## Mus musculus Shisa8 (Protein shisa-8)

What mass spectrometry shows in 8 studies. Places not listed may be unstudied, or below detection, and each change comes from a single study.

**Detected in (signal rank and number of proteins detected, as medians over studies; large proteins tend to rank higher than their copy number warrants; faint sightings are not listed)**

- olfactory bulb; #2800 of 5200 (2 studies, 1700 to 3800)
- cerebellum; #3900 of 6000 (2 studies, 3500 to 4200)
- retina; #4800 of 7700 (1 study)

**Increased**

- primary B cells from mouse lymph nodes | activated vs naive | quantified only in Activated control (n=3)
- B cells purified from lymph nodes of adult C57BL/6 mice | anti-CD40 (40 h) vs naive | quantified only in CD40 (n=3)
- B cells purified from lymph nodes of adult C57BL/6 mice | anti-IgM (40 h) vs naive | quantified only in IgM (n=3)
- B cells purified from lymph nodes of adult C57BL/6 mice | anti-IgM + anti-CD40 (40 h) vs naive | quantified only in IgM + CD40 (n=3)
- B cells purified from lymph nodes of adult C57BL/6 mice | anti-IgM + anti-CD40 + IL-4 (40 h) vs naive | quantified only in IgM + CD40 + IL-4 (n=3)
- B cells purified from lymph nodes of adult C57BL/6 mice | anti-IgM + IL-4 (40 h) vs naive | quantified only in IgM + IL-4 (n=3)

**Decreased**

- splenic CD23+ B cells from mice, purified and stimulated in vitro | TLR9 ligand added vs none, in wild-type B cells stimulated with anti-IgM and anti-CD40 | 1.9× (n=4)
- splenic CD23+ B cells from mice, purified and stimulated in vitro | TLR9 ligand added vs none, in Rock1 knockout B cells stimulated with anti-IgM and anti-CD40 | 2.3× (n=4)

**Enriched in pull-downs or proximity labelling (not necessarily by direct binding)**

- cerebellum homogenates of 5-week-old mice | photosensitizer compound 2 vs control compound | quantified only in photosensitizer (n=3)
- biotinylated proteins captured from hippocampal CA1 pyramidal neurons of mice | PSD95 intrabody-TurboID vs control TurboID, AppNL-G-F mice, 6 months | quantified only in APP 6m PSD95 (n=4)